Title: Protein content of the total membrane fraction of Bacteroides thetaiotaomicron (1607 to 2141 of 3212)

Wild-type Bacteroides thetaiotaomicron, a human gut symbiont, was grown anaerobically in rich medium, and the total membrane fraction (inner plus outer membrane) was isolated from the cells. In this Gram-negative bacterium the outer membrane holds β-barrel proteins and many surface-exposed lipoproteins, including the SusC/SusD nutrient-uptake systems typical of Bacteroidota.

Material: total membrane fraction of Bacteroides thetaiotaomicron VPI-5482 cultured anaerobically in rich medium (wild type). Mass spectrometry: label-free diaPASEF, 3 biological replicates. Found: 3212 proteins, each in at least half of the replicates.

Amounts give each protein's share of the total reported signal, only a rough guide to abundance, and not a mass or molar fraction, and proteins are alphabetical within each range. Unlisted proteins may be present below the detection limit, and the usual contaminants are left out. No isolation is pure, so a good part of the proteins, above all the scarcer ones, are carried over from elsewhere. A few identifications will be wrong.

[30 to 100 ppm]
araA – L-arabinose isomerase
argH – Argininosuccinate lyase
argR – Arginine repressor
aroK – Shikimate kinase
bioB – Biotin biosynthesis bifunctional protein BioAB
BT_0061 – Putative tyrosine-protein kinase ptk
BT_0064 – Lipoprotein
BT_0072 – Putative ABC transporter, ATP-binding protein
BT_0141 – SusD homolog
BT_0151 – DUF2007 domain-containing protein
BT_0152 – Acetyl esterase (Acetylxylosidase)
BT_0161 – Putative permease
BT_0162 – Penicillin-insensitive transglycosylase
BT_0165 – Peptidyl-prolyl cis-trans isomerase
BT_0178 – Yip1 domain-containing protein
BT_0197 – DUF2490 domain-containing protein
BT_0232 – Transmembrane protein
BT_0240 – TPR-repeat-containing protein
BT_0288 – OmpH family outer membrane protein
BT_0295 – ABC transporter ATP-binding protein
BT_0296 – Putative xanthan lyase XalB
BT_0318 – SusD homolog
BT_0322 – Putative oxidoreductase
BT_0324 – DUF4252 domain-containing protein
BT_0373 – Mannose-6-phosphate isomerase
BT_0374 – AAA-ATPase_like domain-containing protein
BT_0378 – Capsular polysaccharide biosynthesis protein capD
BT_0399 – Tyrosine-protein kinase ptk involved in exopolysaccharide biosynthesis
BT_0428 – Phenylacetate-coenzyme A ligase
BT_0429 – Indolepyruvate oxidoreductase subunit iorB
BT_0440 – SusD homolog
BT_0441 – Putative chitobiase
BT_0449 – S-layer protein
BT_0450 – DUF5018 domain-containing protein
BT_0451 – SusD homolog
BT_0452 – SusC homolog
BT_0483 – SusC homolog
BT_0484 – SusD homolog
BT_0486 – Altronate hydrolase
BT_0506 – Beta-N-acetylhexosaminidase
BT_0510 – Putative heme biosynthesis protein
BT_0518 – Bifunctional purine biosynthesis protein, putative 5-aminoimidazole-4-carboxamide ribonucleotide(AICAR) transformylase/IMP cyclohydrolase
BT_0524 – Putative two-component system response regulator
BT_0540 – Putative exopolyphosphatase
BT_0545 – Nitrogen regulatory protein P-II
BT_0550 – Putative glycerophosphodiester phosphodiesterase
BT_0563 – Transport permease protein
BT_0569 – Putative acylhydrolase
BT_0571 – Phenylacetate-coenzyme A ligase
BT_0572 – Acetohydroxyacid synthase small subunit Related
BT_0579 – Cys-tRNA(Pro)/Cys-tRNA(Cys) deacylase
BT_0584 – Putative outer membrane protein
BT_0605 – Putative polysaccharide export protein
BT_0628 – TSCPD domain-containing protein
BT_0631 – C_GCAxxG_C_C family protein
BT_0631a – Winged helix-turn-helix domain-containing protein
BT_0655 – Superoxide dismutase
BT_0656 – RHS repeat protein
BT_0660 – Prokaryotic ATPase
BT_0678 – Cation efflux system protein czcC
BT_0689 – Putative two-component system sensor histidine kinase
BT_0692 – Putative calcineurin superfamily phosphohydrolase
BT_0703 – Acyloxyacyl hydrolase
BT_0712 – ATP synthase epsilon chain
BT_0721 – DNA repair and recombination protein, putative helicase
BT_0730 – Putative mRNA-binding protein
BT_0733 – Two-component system sensor histidine kinase
BT_0735 – Aspartate decarboxylase AsdA
BT_0747 – Putative phosphatidylinositol-4-phosphate 5-kinase
BT_0751 – Putative efflux pump component protein
BT_0757 – Beta-galactosidase
BT_0771 – 1,4-alpha-glucan branching enzyme
BT_0774 – Conserved protein with a conserved patatin-like phospholipase domain
BT_0778 – Polyphosphate kinase 2-like protein
BT_0794 – D-xylose-proton symporter (D-xylose transporter)
BT_0807 – DnaK suppressor protein, putative
BT_0819 – DUF6965 domain-containing protein
BT_0841 – Uncharacterized protein
BT_0845 – Lipoprotein
BT_0848 – Uncharacterized protein
BT_0868 – DUF3221 domain-containing protein
BT_0881 – DUF4891 domain-containing protein
BT_0882 – GTP cyclohydrolase 1 type 2 homolog
BT_0887 – HSDR_N_2 domain-containing protein
BT_0889 – DNA polymerase III-like, delta subunit
BT_0931 – Uncharacterized protein
BT_0956 – ABC-2 type transporter transmembrane domain-containing protein
BT_0957 – Putative transport-related membrane protein
BT_0965 – Putative anti-sigma factor
BT_0966 – RNA polymerase ECF-type sigma factor
BT_0974 – ThrE_2 domain-containing protein
BT_0989 – Histidine kinase
BT_0990 – Two-component system response regulator
BT_0999 – Putative acetyltransferase
BT_1015 – Putative oxidoreductase
BT_1034 – Putative signal transducer
BT_1051 – Beta-N-acetylhexosaminidase
BT_1060 – Transcription regulator BetR N-terminal domain-containing protein
BT_1063 – Putative lipoprotein
BT_1075 – Putative two-component system sensor protein, but no histidine kinase domain
BT_1076 – Two-component system response regulator
BT_1082 – Na+/solute symporter
BT_1146 – Putative metallo-beta-lactamase
BT_1163 – Putative outer membrane protein
BT_1176 – Glycoside transferase family 2
BT_1183 – Two-component system sensor histidine kinase/response regulator, hybrid (One component system)
BT_1192 – Putative xylanase
BT_1197 – RNA polymerase ECF-type sigma factor
BT_1203 – Putative UDP-N-acetylglucosamine 2-epimerase
BT_1205 – Putative ATPase, AAA family
BT_1207 – Glycerate dehydrogenase (NADH-dependent)
BT_1209 – Cytochrome D ubiquinol oxidase subunit II
BT_1222 – 6-phosphogluconate dehydrogenase, decarboxylating
BT_1235 – AraC-type transcription regulator
BT_1249 – Putative multidrug resistance protein
BT_1258 – Putative acetyltransferase
BT_1270 – Putative Na+/H+ antiporter
BT_1277 – L-fucose permease
BT_1279 – Putative anti-sigma factor
BT_1326 – TPR domain-containing protein
BT_1330 – HdeD family acid-resistance protein
BT_1336 – Putative translation initiation inhibitor
BT_1359 – Tetratricopeptide repeat family protein
BT_1363 – DNA Pol III Epsilon Chain
BT_1365 – DUF3127 domain-containing protein
BT_1389 – Cyclic nucleotide-binding domain-containing protein
BT_1395 – Flavodoxin
BT_1396 – Transcription regulator, AraC family
BT_1403 – 1-deoxy-D-xylulose-5-phosphate synthase
BT_1433 – Putative oxidoreductase
BT_1450 – Propionyl-CoA carboxylase beta chain
BT_1458 – Putative two-component system sensor histidine kinase
BT_1459 – Putative two-component system sensor histidine kinase, no kinase domain
BT_1477 – Fucose isomerase
BT_1479 – ABC transporter ATP-binding protein
BT_1482 – Two-component system response regulator
BT_1483 – Two-component system sensor histidine kinase
BT_1505 – Outer membrane protein
BT_1512 – Cell surface protein
BT_1529 – Two-component system response regulator
BT_1541 – Putative transmembrane protein
BT_1557 – DUF4943 domain-containing protein
BT_1561 – DUF4783 domain-containing protein
BT_1567 – Probable queuosine precursor transporter
BT_1572 – RNA polymerase ECF-type sigma factor
BT_1623 – Putative membrane protein
BT_1628 – Putative sulfatase yidJ
BT_1630 – SusD homolog
BT_1631 – SusC homolog
BT_1634 – Putative aminoglycoside phosphotransferase
BT_1642 – AAA-ATPase_like domain-containing protein
BT_1650 – Putative teichoic acid biosynthesis protein F
BT_1661 – Two-component system sensor histidine kinase
BT_1670 – Putative transmembrane transport protein
BT_1675 – Conserved protein, with a conserved TPR domain
BT_1678 – DUF2520 domain-containing protein
BT_1680 – Putative NADH dehydrogenase/NAD(P)H nitroreductase
BT_1681 – Putative carbonic anhydrase
BT_1731 – DUF4924 family protein
BT_1732 – Amino acid exporter, putative
BT_1744 – S-layer protein
BT_1749 – Glycine betaine-binding protein
BT_1751 – Glycine betaine transport ATP-binding protein
BT_1767 – WYL domain-containing protein
BT_1782 – Putative phosphoesterase
BT_1797 – Putative transcriptional regulator
BT_1811 – MerR HTH family regulatory protein
BT_1812 – Putative chaperone DnAJ
BT_1820 – Pyruvate dehydrogenase
BT_1835 – Biotin synthase
BT_1837 – Putative GTP-binding protein, putative GTPase
BT_1845 – DNA alkylation repair protein
BT_1858 – 2-isopropylmalate synthase
BT_1899 – TIGR02757 family protein
BT_1916 – Putative methylmalonyl-CoA decarboxylase biotin
BT_1921 – Putative cell wall biosynthesis related protein
BT_1931 – Site-specific DNA-methyltransferase (adenine-specific)
BT_1934 – Cyclin-like protein
BT_1972 – Phosphoenolpyruvate synthase/pyruvate phosphate dikinase
BT_1985 – Transmembrane protein
BT_1999 – Anaerobic ribonucleoside-triphosphate reductase-activating protein
BT_2015 – Putative menaquinone biosynthesis protein
BT_2018 – Phosphoesterase
BT_2044 – RNA polymerase sigma factor
BT_2050 – Putative lipoprotein
BT_2076 – Acetolactate synthase
BT_2085 – Putative succinyl-diaminopimelate desuccinylase
BT_2099 – Fe3+ ABC transporter, permease
BT_2100 – Putative ABC transporter, ATP-binding protein
BT_2110 – Putative chitobiase
BT_2121 – Putative Na+-driven multidrug efflux pump
BT_2127 – Putative beta-phosphoglucomutase
BT_2139 – DUF1016 domain-containing protein
BT_2140 – Putative sodium-dependent transporter
BT_2141 – Putative N-acetylmuramoyl-L-alanine amidase amiA
BT_2146 – 4-alpha-glucanotransferase
BT_2153 – Putative Fe-S oxidoreductase
BT_2159 – Putative oxidoreductase
BT_2169 – RNA polymerase ECF-type sigma factor
BT_2177 – Putative membrane protein
BT_2179 – Putative DNA mismatch repair protein
BT_2183 – Winged helix DNA-binding domain-containing protein
BT_2188 – Putative oxidoreductase
BT_2196 – SusC homolog
BT_2197 – Putative anti-sigma factor
BT_2203 – Concanavalin A-like lectin/glucanase
BT_2210 – DUF86 domain-containing protein
BT_2244 – Uncharacterized protein
BT_2246 – Uncharacterized protein
BT_2255 – Probable membrane protein
BT_2317 – Fimbrillin family protein
BT_2353 – Uncharacterized protein
BT_2355 – Site-specific DNA-methyltransferase
BT_2360 – Transcriptional regulator
BT_2366 – Putative regulatory protein
BT_2371 – Putative protease/amidase
BT_2380 – Putative oxidoreductase
BT_2383 – RNA polymerase ECF-type sigma factor
BT_2386 – AsnC family transcriptional regulator
BT_2402 – Phosphoglycerate mutase
BT_2405 – AAA_14 domain-containing protein
BT_2407 – NAD-utilizing dehydrogenase
BT_2411 – Transmembrane protein
BT_2433 – Two-component system response regulator
BT_2461 – SusC homolog
BT_2462 – Putative anti-sigma factor
BT_2463 – RNA polymerase ECF-type sigma factor
BT_2486 – DUF4988 domain-containing protein
BT_2500 – DUF3836 domain-containing protein
BT_2502 – Uncharacterized protein
BT_2505 – GntR family transcriptional regulator
BT_2512 – Cation-transporting ATPase, P-type, putative zinc-transporting ATPase
BT_2521 – RNA polymerase sigma-54
BT_2522 – Xaa-Pro aminopeptidase
BT_2527 – Uridine kinase (Uridine monophosphokinase)
BT_2545 – DUF2975 domain-containing protein
BT_2547 – Fe-S metabolism associated SufE
BT_2550 – Beta-glucanase
BT_2554 – Putative DNA-binding protein
BT_2561 – Putative anti-sigma factor
BT_2566 – HIT family protein
BT_2568 – Putative sugar transporter
BT_2569 – RNA polymerase ECF-type sigma factor
BT_2572 – Putative potassium channel subunit
BT_2577 – Peptidase, trypsin-like serine and cysteine
BT_2578 – Beta-lactamase-like protein
BT_2606 – DUF1016 domain-containing protein
BT_2620 – Alpha-glucosidase
BT_2621 – Putative O-antigen related protein
BT_2628 – Two-component system sensor histidine kinase/response regulator, hybrid (One-component system)
BT_2629 – Putative alpha-1,2-mannosidase
BT_2660 – FimX-like protein
BT_2666 – Biopolymer transporter ExbD
BT_2667 – Biopolymer transporter ExbD
BT_2682 – Putative periplasmic protein
BT_2689 – Putative TetR transcriptional regulator
BT_2741 – Sigma-54 modulation protein
BT_2762 – Protein TonB
BT_2776 – DUF697 domain-containing protein
BT_2791 – Uracil phosphoribosyltransferase
BT_2795 – Outer membrane efflux protein
BT_2815 – Putative mutT family protein
BT_2818 – SusC homolog
BT_2820 – SusC homolog
BT_2821 – SusD homolog
BT_2824 – Beta-glucanase
BT_2828 – Putative lipoprotein
BT_2840 – O-methyltransferase
BT_2854 – Periplasmic beta-glucosidase
BT_2951 – SusD homolog
BT_2952 – SusC homolog
BT_2971 – Two-component system sensor histidine kinase/response regulator, hybrid (One-component system)
BT_3001 – ATP-dependent DNA helicase
BT_3002 – Putative transcriptional regulator
BT_3020 – DUF4832 domain-containing protein
BT_3026 – Glycosylhydrolase, putative xylanase
BT_3041 – Histone-like bacterial DNA-binding protein
BT_3045 – SusD homolog
BT_3046 – SusC homolog
BT_3049 – Two-component system sensor histidine kinase/response regulator, hybrid (One-component system)
BT_3072 – Collagenase
BT_3073 – tRNA-dihydrouridine synthase
BT_3088 – SusE domain-containing protein
BT_3090 – SusC homolog
BT_3097 – Two-component system sensor histidine kinase/response regulator, hybrid (One-component system)
BT_3103 – SusC homolog
BT_3105 – BACON domain-containing protein
BT_3151 – Uncharacterized protein
BT_3152 – ATP-dependent DNA helicase
BT_3156 – SusC homolog
BT_3157 – SusD homolog
BT_3159 – DUF5013 domain-containing protein
BT_3162 – Glycerophosphoryl diester phosphodiesterase
BT_3180 – Putative transmembrane protein
BT_3184 – L-aspartate oxidase
BT_3186 – Dihydrolipoyl dehydrogenase
BT_3193 – Putative coenzyme A transferase
BT_3206 – Immunity protein 65
BT_3220 – TPR-repeat-containing protein
BT_3228 – Putative membrane protein insertion efficiency factor
BT_3234 – Outer membrane protein beta-barrel domain-containing protein
BT_3250 – Methyltransf_30 domain-containing protein
BT_3252 – Putative transmembrane protein
BT_3256 – Serine O-acetyltransferase
BT_3263 – 2-deoxy-D-ribose 5-phosphate aldolase
BT_3276 – DUF5117 domain-containing protein
BT_3294 – Putative alpha-glucosidase
BT_3304 – Possible protein-tyrosine-phosphatase
BT_3306 – Putative sugar isomerase
BT_3314 – Thermostable beta-glucosidase B
BT_3320 – Dihydrodipicolinate reductase
BT_3326 – tRNA-dihydrouridine synthase
BT_3328 – DUF4955 domain-containing protein
BT_3330 – DUF5017 domain-containing protein
BT_3361a – DUF4254 domain-containing protein
BT_3374 – Putative carbamoyl-phosphate-synthetase
BT_3375 – Aspartate aminotransferase
BT_3380 – Putative membrane protein
BT_3401 – Toll-Interleukin receptor
BT_3427 – DUF3109 family protein
BT_3436 – Lipoprotein
BT_3443 – YqeY-like protein
BT_3469 – Probable secreted glycosyl hydrolase
BT_3470 – Putative dehydrogenase
BT_3482 – IPT/TIG domain-containing protein
BT_3483 – SusC homolog
BT_3484 – SusD homolog
BT_3506 – SusD homolog
BT_3508 – TonB-dependent Receptor Plug Domain
BT_3516 – Arabinan endo-1,5-alpha-L-arabinosidase A
BT_3552 – Peptide chain release factor RF-2
BT_3555 – Putative membrane protein
BT_3567 – Periplasmic beta-glucosidase
BT_3570 – TPR-repeat-containing protein
BT_3587 – Glucosamine-6-phosphate isomerase
BT_3631 – DUF6850 domain-containing protein
BT_3632 – SusD homolog
BT_3637 – AAA-ATPase_like domain-containing protein
BT_3639 – ThiF family protein, putative dinucleotide-utilizing enzyme involved in molybdopterin and thiamine biosynthesis
BT_3646 – Dihydropteroate synthase
BT_3665 – Alpha-L-fucosidase
BT_3670 – SusC homolog
BT_3678 – Two-component system sensor histidine kinase/response regulator, hybrid (One-component system)
BT_3691 – CidA/LrgA family protein
BT_3712 – Pseudouridine synthase
BT_3714 – Phospholipid/glycerol acyltransferase
BT_3736 – YtxH domain-containing protein
BT_3755 – Acetyl-coenzyme A synthetase
BT_3756 – Transcriptional regulator
BT_3761 – N-acetyltransferase domain-containing protein
BT_3769 – DUF4890 domain-containing protein
BT_3772 – Ribosomal large subunit pseudouridine synthase D
BT_3774 – Alpha-mannosidase
BT_3784 – Putative alpha-1,2-mannosidase
BT_3804 – Putative transport protein, multidrug efflux protein
BT_3808 – Nucleotidyltransferase family protein
BT_3817 – Rod shape-determining protein rodA
BT_3820 – Putative DNA polymerase III, delta subunit
BT_3823 – Putative bacterioferritin-related protein
BT_3855 – SusD homolog
BT_3858 – Alpha-1,2-mannosidase
BT_3863 – DUF2339 domain-containing protein
BT_3879 – Putative translation initiation factor SUI1
BT_3883 – 2-hydroxyhepta-2,4-diene-1,7-dioate isomerase
BT_3890 – Exodeoxyribonuclease 7 large subunit
BT_3898 – TonB
BT_3902 – Putative transport-related membrane protein
BT_3906 – SWIM-type domain-containing protein
BT_3907 – N-6 Adenine-specific DNA methylase
BT_3910 – VWA containing CoxE family protein
BT_3914 – Outer membrane protein beta-barrel domain-containing protein
BT_3933 – Chorismate mutase/prephenate dehydratase (TyrA)
BT_3951 – Transcriptional regulator
BT_3969 – Cation efflux system protein, AcrB/AcrD/AcrF family protein
BT_3975 – 3-dehydroquinate synthase
BT_3979 – Putative methyltransferase
BT_4011 – Site-specific DNA-methyltransferase (adenine-specific)
BT_4038 – SusD homolog
BT_4045 – Aminoacyl-histidine dipeptidase
BT_4074 – Exo-1,4-beta-D-glucosaminidase
BT_4080 – Putative cell surface protein
BT_4093 – Alpha-1,2-mannosidase family protein
BT_4100 – Putative lipoprotein
BT_4111 – Two-component system sensor histidine kinase/response regulator, hybrid (One-component system)
BT_4137 – Two-component system sensor histidine kinase/response regulator, hybrid (One-component system)
BT_4163 – FAS1 domain-containing protein
BT_4164 – SusC homolog
BT_4165 – SusD homolog
BT_4166 – Putative lipoprotein
BT_4168 – SusC homolog
BT_4169 – SusD homolog
BT_4170 – Putative pectate lyase L
BT_4182 – Two-component system sensor histidine kinase/response regulator, hybrid (One-component system)
BT_4204 – Plasmid pRiA4b Orf3-like domain-containing protein
BT_4205 – Acyl-[acyl-carrier-protein]--UDP-N-acetylglucosamine O-acyltransferase
BT_4208 – Phosphohydrolase
BT_4211 – AIR synthase
BT_4229 – Putative transcriptional regulator
BT_4239 – DUF3256 family protein
BT_4250 – RNA polymerase ECF-type sigma factor
BT_4288 – ABC transporter ATP-binding protein
BT_4293 – AAA-ATPase_like domain-containing protein
BT_4295 – Putative chitobiase
BT_4296 – MscS mechanosensitive ion channel
BT_4300 – Transcription regulator, CRP family
BT_4304 – Glycoside transferase family 4
BT_4312 – Seryl-tRNA synthetase
BT_4316 – Putative lipoprotein
BT_4324 – Plug domain-containing protein
BT_4331 – Putative methyltransferase
BT_4332 – 3'-5' exonuclease-like protein
BT_4333 – DUF5063 domain-containing protein
BT_4336 – Thioredoxin reductase
BT_4343 – Putative DNA helicase
BT_4344 – DUF4011 domain-containing protein
BT_4348 – Uncharacterized protein
BT_4349 – Periplasmic heavy metal sensor
BT_4350 – Tetrapyrrole methylase family protein/MazG family
BT_4351 – DUF3810 domain-containing protein
BT_4377 – Tetratricopeptide repeat protein
BT_4452 – DUF454 domain-containing protein
BT_4459 – DUF418 domain-containing protein
BT_4462 – PlsC domain-containing protein
BT_4469 – Uracil-DNA glycosylase family protein
BT_4473 – Putative purine permease
BT_4485 – DUF2809 domain-containing protein
BT_4486 – Voltage-gated K+ channel protein
BT_4488 – DNA-(apurinic or apyrimidinic site) lyase
BT_4495 – Zn_ribbon_2 domain-containing protein
BT_4503 – MaoC-like domain-containing protein
BT_4506 – Putative acetyltransferase
BT_4507 – Beta-lactamase
BT_4514 – Lambda repressor-like, DNA-binding protein
BT_4533 – Uncharacterized protein
BT_4536 – DUF5655 domain-containing protein
BT_4537 – DUF262 domain-containing protein
BT_4539 – Cell filamentation protein Fic
BT_4540 – Putative Type I restriction enzyme MjaXP specificity protein
BT_4557 – Uncharacterized protein
BT_4587 – S4 domain-containing protein
BT_4595 – DUF5606 domain-containing protein
BT_4600 – AAA-ATPase_like domain-containing protein
BT_4607 – DUF1810 domain-containing protein
BT_4611 – Putative bacterioferritin co-migratory protein
BT_4638 – DUF47 domain-containing protein
BT_4647 – RNA polymerase sigma factor
BT_4656 – N-acetylglucosamine-6-O-sulfatase
BT_4665 – K+ uptake protein
BT_4667 – Beta-galactosidase
BT_4673 – Two-component system sensor histidine kinase
BT_4688 – Mechanosensitive ion channel family protein
BT_4706 – Putative anti-sigma factor
BT_4707 – SusC homolog
BT_4720 – Putative RNA polymerase ECF-type sigma factor
BT_4726 – Glycerophosphoryl diester phosphodiesterase
BT_4733 – HTH cro/C1-type domain-containing protein
BT_p548203 – MarR family transcriptional regulator
BT_p548204 – SprT-like domain-containing protein
BT_p548205 – Putative replication protein B
BT_p548218 – DUF4493 domain-containing protein
BT_p548233 – Putative DNA-binding protein
chuR – Serine-type anaerobic sulfatase-maturating enzyme
cmk – Cytidylate kinase
coaBC – Coenzyme A biosynthesis bifunctional protein CoaBC
dapA – 4-hydroxy-tetrahydrodipicolinate synthase
dnaA – Chromosomal replication initiator protein DnaA
folE – GTP cyclohydrolase 1
gcvH – Glycine cleavage system H protein
gcvP – Glycine dehydrogenase (decarboxylating)
gltX – Glutamate--tRNA ligase
gpmA1 – 2,3-bisphosphoglycerate-dependent phosphoglycerate mutase 1
hisD – Histidinol dehydrogenase
hsdM – Type I restriction enzyme BthVORF4518P methylase subunit
ilvD – Dihydroxy-acid dehydratase
leuC – 3-isopropylmalate dehydratase large subunit
leuS – Leucine--tRNA ligase
mfd – Transcription-repair-coupling factor
mgsA – Methylglyoxal synthase
mnmA1 – tRNA-specific 2-thiouridylase MnmA 1
mnmG – tRNA uridine 5-carboxymethylaminomethyl modification enzyme MnmG
mraZ – Transcriptional regulator MraZ
murD – UDP-N-acetylmuramoylalanine--D-glutamate ligase
murE – UDP-N-acetylmuramoyl-L-alanyl-D-glutamate--2,6-diaminopimelate ligase
nadA – Quinolinate synthase A
nadK – NAD kinase
obg – GTPase Obg
panB – 3-methyl-2-oxobutanoate hydroxymethyltransferase
panD – Aspartate 1-decarboxylase
pdxJ – Pyridoxine 5'-phosphate synthase
pepT – Peptidase T
pfkA3 – ATP-dependent 6-phosphofructokinase 3
prfA – Peptide chain release factor 1
proB – Glutamate 5-kinase
purD – Phosphoribosylamine--glycine ligase
queC – 7-cyano-7-deazaguanine synthase
radA – DNA repair protein RadA
recO – DNA repair protein RecO
rlmF – Ribosomal RNA large subunit methyltransferase F
rnz – Ribonuclease Z
rsfS – Ribosomal silencing factor RsfS
rsmA – Ribosomal RNA small subunit methyltransferase A
rsmG – Ribosomal RNA small subunit methyltransferase G
rsmH – Ribosomal RNA small subunit methyltransferase H
rsmI – Ribosomal RNA small subunit methyltransferase I
ruvB – Holliday junction branch migration complex subunit RuvB
ruvC – Crossover junction endodeoxyribonuclease RuvC
serC – Phosphoserine aminotransferase
smpB – SsrA-binding protein
tal – Probable transaldolase
tgt – Queuine tRNA-ribosyltransferase
thiL – Thiamine-monophosphate kinase
trpB – Tryptophan synthase beta chain
trpD – Anthranilate phosphoribosyltransferase
udk – Uridine kinase
uvrB – UvrABC system protein B
uvrC – UvrABC system protein C
uxaC – Uronate isomerase
uxuA – Mannonate dehydratase
xpt – Xanthine phosphoribosyltransferase

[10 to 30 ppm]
BT_0567 – DUF218 domain-containing protein
BT_0740 – Flavoredoxin
BT_0991 – Putative transporter
BT_1175 – Glycosyltransferase family 1 protein
BT_1269 – Component of multidrug efflux system
BT_1558 – OMP_b-brl domain-containing protein
BT_1904 – Transcriptional regulator, AraC-type
BT_1975 – tRNA nucleotidyltransferase
BT_2068 – 3-oxo-5-alpha-steroid 4-dehydrogenase
BT_2622 – Xylan alpha-1,2-glucuronidase
BT_3224 – Cytokinin riboside 5'-monophosphate phosphoribohydrolase
BT_3333 – N-acetylgalactosamine-6-O-sulfatase
BT_3620 – AmpG protein, beta-lactamase induction signal transducer
BT_3926 – Putative peptidase
BT_4737 – Pyruvate formate-lyase-activating enzyme
purT – Formate-dependent phosphoribosylglycinamide formyltransferase